# Sphingomyelin species in human T-47D breast cancer cells after palbociclib versus vehicle

T-47D estrogen receptor-positive breast cancer cells were treated for a week with 200 nM palbociclib or DMSO vehicle. Palbociclib inhibits the cell-cycle kinases CDK4 and CDK6, arresting cells in G1. Sphingomyelins were measured by targeted shotgun lipidomics.

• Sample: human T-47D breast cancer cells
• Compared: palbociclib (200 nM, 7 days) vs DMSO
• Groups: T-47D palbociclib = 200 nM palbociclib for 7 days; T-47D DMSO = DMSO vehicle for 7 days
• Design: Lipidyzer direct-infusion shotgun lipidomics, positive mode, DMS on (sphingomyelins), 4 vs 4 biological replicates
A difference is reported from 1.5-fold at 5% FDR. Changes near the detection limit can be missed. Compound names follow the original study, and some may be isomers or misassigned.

Of 12 compounds compared, 2 were higher and none lower in “T-47D palbociclib” than in “T-47D DMSO”.

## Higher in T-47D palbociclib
• SM 18:1;O2/20:1 | 1.6×, 4/4 agree
• SM 18:1;O2/22:1 | 1.5×, 4/4 agree

Both increases involve sphingomyelins with monounsaturated 20:1 and 22:1 acyl chains. The shifts are modest.